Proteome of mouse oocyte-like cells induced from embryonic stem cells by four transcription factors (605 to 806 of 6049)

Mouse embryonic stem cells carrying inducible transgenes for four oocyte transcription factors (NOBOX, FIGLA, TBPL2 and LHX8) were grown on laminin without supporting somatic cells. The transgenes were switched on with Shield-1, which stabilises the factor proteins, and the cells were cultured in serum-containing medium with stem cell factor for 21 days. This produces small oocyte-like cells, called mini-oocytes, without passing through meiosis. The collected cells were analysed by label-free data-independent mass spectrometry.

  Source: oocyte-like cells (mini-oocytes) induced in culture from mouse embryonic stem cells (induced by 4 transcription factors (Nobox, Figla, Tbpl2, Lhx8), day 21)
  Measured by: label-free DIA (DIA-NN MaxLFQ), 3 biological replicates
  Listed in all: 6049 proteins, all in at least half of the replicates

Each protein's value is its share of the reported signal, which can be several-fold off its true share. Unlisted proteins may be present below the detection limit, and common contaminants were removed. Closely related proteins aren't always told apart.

Cul4b (Cullin-4B): 0.026%; Arf6 (ADP-ribosylation factor 6): 0.026%; Ppm1h (Protein phosphatase 1H): 0.026%; Cox7a2l (Cytochrome c oxidase subunit 7A2-like, mitochondrial): 0.026%; Hars1 (Histidine--tRNA ligase, cytoplasmic): 0.026%; Mcm4 (DNA replication licensing factor MCM4): 0.026%; Rabgap1 (Rab GTPase-activating protein 1): 0.026%; Pcbd2 (4a-hydroxytetrahydrobiopterin dehydratase): 0.026%; Tpi1 (Triosephosphate isomerase): 0.026%; Hspa4l (Heat shock 70 kDa protein 4L): 0.026%; Arpc2 (Actin-related protein 2/3 complex subunit 2): 0.025%.
Abcf3 (ATP-binding cassette sub-family F member 3): 0.025%; Arpc1b (Actin-related protein 2/3 complex subunit 1B): 0.025%; Pin4 (Peptidyl-prolyl cis-trans isomerase NIMA-interacting 4): 0.025%; Arl1 (ADP-ribosylation factor-like protein 1): 0.025%; Apool (MICOS complex subunit Mic27): 0.025%; Cdc37 (Hsp90 co-chaperone Cdc37): 0.025%; Hikeshi (Protein Hikeshi): 0.025%; Plin3 (Perilipin-3): 0.025%; Sarnp (SAP domain-containing ribonucleoprotein): 0.025%; Ap1b1 (AP complex subunit beta): 0.025%; Rpl30 (Large ribosomal subunit protein eL30): 0.025%.
Ctsd (Cathepsin D): 0.025%; Gm20521 (Bcl-2-like protein 2): 0.025%; Prep (Prolyl endopeptidase): 0.025%; Ppp2r5d (Serine/threonine-protein phosphatase 2A 56 kDa regulatory subunit): 0.025%; Acad10 (Acyl-CoA dehydrogenase family member 10): 0.025%; Psmd1 (26S proteasome non-ATPase regulatory subunit 1): 0.025%; Ccdc6 (Coiled-coil domain-containing protein 6): 0.025%; Stoml2 (Stomatin-like protein 2, mitochondrial): 0.025%; Ist1 (IST1 homolog): 0.025%; Nomo1 (BOS complex subunit NOMO1): 0.025%; Nars1 (Asparagine--tRNA ligase, cytoplasmic): 0.025%.
Osbp (Oxysterol-binding protein 1): 0.025%; Kif14 (Kinesin-like protein KIF14): 0.025%; Smarcb1 (SWI/SNF-related matrix-associated actin-dependent regulator of chromatin subfamily B member 1): 0.025%; Afg3l2 (Mitochondrial inner membrane m-AAA protease component AFG3L2): 0.025%; Rps6ka3 (Ribosomal protein S6 kinase alpha-3): 0.025%; Bpnt1 (3'(2'),5'-bisphosphate nucleotidase 1): 0.025%; Lpcat1 (Lysophosphatidylcholine acyltransferase 1): 0.024%; Pa2g4 (Proliferation-associated protein 2G4): 0.024%; Eif3d (Eukaryotic translation initiation factor 3 subunit D): 0.024%; Oxsr1 (Serine/threonine-protein kinase OSR1): 0.024%; Khsrp (Far upstream element-binding protein 2): 0.024%.
Fmnl3 (Formin-like protein 3): 0.024%; Ppm1f (Protein phosphatase 1F): 0.024%; Taldo1 (Transaldolase): 0.024%; Srp72 (Signal recognition particle subunit SRP72): 0.024%; Nln (Neurolysin, mitochondrial): 0.024%; Csnk2b (Casein kinase II subunit beta): 0.024%; Slc25a4 (ADP/ATP translocase 1): 0.024%; Slc25a14 (Brain mitochondrial carrier protein 1): 0.024%; Myef2 (Myelin expression factor 2): 0.024%; Pfkl (ATP-dependent 6-phosphofructokinase, liver type): 0.024%; Atp6ap2 (Renin receptor): 0.024%.
Dnm2 (Dynamin-2): 0.024%; Rrbp1 (Ribosome-binding protein 1): 0.024%; Hnrnpl (Heterogeneous nuclear ribonucleoprotein L): 0.024%; Cnpy3 (Protein canopy homolog 3): 0.024%; Caprin1 (Caprin-1): 0.023%; Wdr18 (WD repeat-containing protein 18): 0.023%; Rpl32 (Large ribosomal subunit protein eL32): 0.023%; Rtcb (RNA-splicing ligase RtcB homolog): 0.023%; Ccdc124 (Coiled-coil domain-containing protein 124): 0.023%; Chordc1 (Cysteine and histidine-rich domain-containing protein 1): 0.023%; Mcm5 (DNA replication licensing factor MCM5): 0.023%.
Atp5pb (ATP synthase peripheral stalk subunit b, mitochondrial): 0.023%; Tuba1c (Tubulin alpha-1C chain): 0.023%; AU015836 (Mitochondrial intermembrane space import and assembly protein 40): 0.023%; Acaa1a (Acetyl-Coenzyme A acyltransferase 1A): 0.023%; Wdr37 (WD repeat-containing protein 37): 0.023%; Rab7a (Ras-related protein Rab-7a): 0.023%; Clpb (Mitochondrial disaggregase): 0.023%; Atg16l1 (Autophagy-related protein 16-1): 0.023%; Meak7 (MTOR-associated protein MEAK7): 0.023%; G3bp2 (Ras GTPase-activating protein-binding protein 2): 0.023%; Txndc5 (Thioredoxin domain-containing protein 5): 0.023%.
Kpna4 (Importin subunit alpha-3): 0.023%; Pycr3 (Pyrroline-5-carboxylate reductase 3): 0.023%; Mtx2 (Metaxin-2): 0.023%; Enpp4 (Bis(5'-adenosyl)-triphosphatase enpp4): 0.023%; Usp9x (Ubiquitin carboxyl-terminal hydrolase 9X): 0.023%; Hdac2 (Histone deacetylase 2): 0.022%; Blvrb (Flavin reductase (NADPH)): 0.022%; Tfrc (Transferrin receptor protein 1): 0.022%; Nbas (Neuroblastoma amplified sequence): 0.022%; Cyb5r3 (NADH-cytochrome b5 reductase 3): 0.022%; Mecr (Enoyl-[acyl-carrier-protein] reductase, mitochondrial): 0.022%.
Coa3 (Cytochrome c oxidase assembly factor 3 homolog, mitochondrial): 0.022%; Gatd3 (Glutamine amidotransferase-like class 1 domain-containing protein 3, mitochondrial): 0.022%; Sucla2 (Succinate--CoA ligase [ADP-forming] subunit beta, mitochondrial): 0.022%; Dnpep (Aspartyl aminopeptidase): 0.022%; Kmt2d (Histone-lysine N-methyltransferase 2D): 0.022%; Sf3a3 (Splicing factor 3A subunit 3): 0.022%; Vac14 (Protein VAC14 homolog): 0.022%; Tdrd1 (Tudor domain-containing protein 1): 0.022%; Ubfd1 (Ubiquitin domain-containing protein UBFD1): 0.022%; Crkl (Crk-like protein): 0.022%; Selenbp1 (Methanethiol oxidase): 0.022%.
Dhx15 (ATP-dependent RNA helicase DHX15): 0.022%; Mia3 (Transport and Golgi organization protein 1 homolog): 0.022%; Preb (Guanine nucleotide-exchange factor SEC12): 0.022%; Pgam5 (Serine/threonine-protein phosphatase PGAM5, mitochondrial): 0.022%; Trap1 (Heat shock protein 75 kDa, mitochondrial): 0.022%; Actn1 (Alpha-actinin-1): 0.022%; Qdpr (Dihydropteridine reductase): 0.022%; Prune1 (Exopolyphosphatase PRUNE1): 0.022%; Pdxp (Chronophin): 0.022%; Pabpc1 (Polyadenylate-binding protein 1): 0.022%; Cgn (Cingulin): 0.022%.
Optn (Optineurin): 0.022%; Cops7b (COP9 signalosome complex subunit 7b): 0.022%; Eif4e (Eukaryotic translation initiation factor 4E): 0.021%; Etfdh (Electron transfer flavoprotein-ubiquinone oxidoreductase, mitochondrial): 0.021%; Sec23a (Protein transport protein Sec23A): 0.021%; Nans (N-acetylneuraminate-9-phosphate synthase): 0.021%; Ap3d1 (AP-3 complex subunit delta-1): 0.021%; Lancl2 (LanC-like protein 2): 0.021%; Arhgdia (Rho GDP-dissociation inhibitor 1): 0.021%; Ctps1 (CTP synthase 1): 0.021%; Supt16h (FACT complex subunit SPT16): 0.021%.
Eif5a (Eukaryotic translation initiation factor 5A-1): 0.021%; Gna11 (Guanine nucleotide-binding protein subunit alpha-11): 0.021%; Mcm2 (DNA replication licensing factor MCM2): 0.021%; Rab22a (Ras-related protein Rab-22A): 0.021%; Myl3 (Myosin light chain 3): 0.021%; Ubr4 (E3 ubiquitin-protein ligase UBR4): 0.021%; Sh3kbp1 (SH3 domain-containing kinase-binding protein 1): 0.021%; Pctp (Phosphatidylcholine transfer protein): 0.021%; Ddx39b (Spliceosome RNA helicase Ddx39b): 0.021%; Gps1 (COP9 signalosome complex subunit 1): 0.021%; Ostf1 (Osteoclast-stimulating factor 1): 0.021%.
Trim28 (Transcription intermediary factor 1-beta): 0.021%; Gatd1 (Glutamine amidotransferase-like class 1 domain-containing protein 1): 0.021%; Echdc3 (Enoyl-CoA hydratase domain-containing protein 3, mitochondrial): 0.021%; Tmx4 (Thioredoxin-related transmembrane protein 4): 0.021%; Ahcyl1 (S-adenosylhomocysteine hydrolase-like protein 1): 0.021%; Nap1l1 (Nucleosome assembly protein 1-like 1): 0.021%; Rhot2 (Mitochondrial Rho GTPase 2): 0.02%; Rhpn2 (Rhophilin-2): 0.02%; Pdcd4 (Programmed cell death protein 4): 0.02%; Rufy3 (Protein RUFY3): 0.02%; Gk (Glycerol kinase): 0.02%.
Sod1 (Superoxide dismutase [Cu-Zn]): 0.02%; Mtap (S-methyl-5'-thioadenosine phosphorylase): 0.02%; Cryz (Quinone oxidoreductase): 0.02%; Sgta (Small glutamine-rich tetratricopeptide repeat-containing protein alpha): 0.02%; Tbca (Tubulin-specific chaperone A): 0.02%; Sugt1 (Protein SGT1 homolog): 0.02%; Pmm2 (Phosphomannomutase 2): 0.02%; Usp15 (Ubiquitin carboxyl-terminal hydrolase 15): 0.02%; Mpst (3-mercaptopyruvate sulfurtransferase): 0.02%; Tsc22d1 (TSC22 domain family protein 1): 0.02%; Pdap1 (28 kDa heat- and acid-stable phosphoprotein): 0.02%.
Cdkn1b (Cyclin-dependent kinase inhibitor 1B): 0.02%; Naxd (ATP-dependent (S)-NAD(P)H-hydrate dehydratase): 0.02%; Impa1 (Inositol-1-monophosphatase): 0.02%; Myo6 (Unconventional myosin-VI): 0.02%; Clint1 (Clathrin interactor 1): 0.02%; Dnmt1 (DNA (cytosine-5)-methyltransferase 1): 0.02%; Cnot9 (CCR4-NOT transcription complex subunit 9): 0.02%; Iqgap1 (Ras GTPase-activating-like protein IQGAP1): 0.02%; Amdhd2 (N-acetylglucosamine-6-phosphate deacetylase): 0.02%; Ube2k (Ubiquitin-conjugating enzyme E2 K): 0.02%; Kars1 (Lysine--tRNA ligase): 0.02%.
Prpf19 (Pre-mRNA-processing factor 19): 0.02%; Ndufa13 (NADH dehydrogenase [ubiquinone] 1 alpha subcomplex subunit 13): 0.02%; Eefsec (Selenocysteine-specific elongation factor): 0.02%; Uqcrc1 (Cytochrome b-c1 complex subunit 1, mitochondrial): 0.02%; Trip13 (Pachytene checkpoint protein 2 homolog): 0.02%; Srsf3 (Serine/arginine-rich splicing factor 3): 0.019%; Chmp3 (Charged multivesicular body protein 3): 0.019%; Cobll1 (Cordon-bleu protein-like 1): 0.019%; Rps9 (Small ribosomal subunit protein uS4): 0.019%; Prdx6 (Peroxiredoxin-6): 0.019%; Gaa (Lysosomal alpha-glucosidase): 0.019%.
Acsl1 (Long-chain-fatty-acid--CoA ligase 1): 0.019%; Rab5c (Ras-related protein Rab-5C): 0.019%; Atg3 (Ubiquitin-like-conjugating enzyme ATG3): 0.019%; Srsf9 (Serine/arginine-rich splicing factor 9): 0.019%; Atp13a1 (Endoplasmic reticulum transmembrane helix translocase): 0.019%; Mdn1 (Midasin): 0.019%; Dhx9 (ATP-dependent RNA helicase A): 0.019%; Rangap1 (Ran GTPase-activating protein 1): 0.019%; Stx5 (Syntaxin-5): 0.019%; Pcna (Proliferating cell nuclear antigen): 0.019%; Akt3 (RAC-gamma serine/threonine-protein kinase): 0.019%.
Ywhah (14-3-3 protein eta): 0.019%; Ahsa1 (Activator of 90 kDa heat shock protein ATPase homolog 1): 0.019%; Actr3 (Actin-related protein 3): 0.019%; Eif3b (Eukaryotic translation initiation factor 3 subunit B): 0.019%; Srrm2 (Serine/arginine repetitive matrix protein 2): 0.019%; Uso1 (General vesicular transport factor p115): 0.019%; Fam114a2 (Protein FAM114A2): 0.019%; Copg2 (Coatomer subunit gamma-2): 0.019%; Elp1 (Elongator complex protein 1): 0.019%; Hnrnpc (Heterogeneous nuclear ribonucleoproteins C1/C2): 0.019%; Supt6h (Transcription elongation factor SPT6): 0.019%.
Hmbs (Porphobilinogen deaminase): 0.019%; Gmds (GDP-mannose 4,6 dehydratase): 0.019%; Csrp1 (Cysteine and glycine-rich protein 1): 0.019%; Mat2b (Methionine adenosyltransferase 2 subunit beta): 0.019%.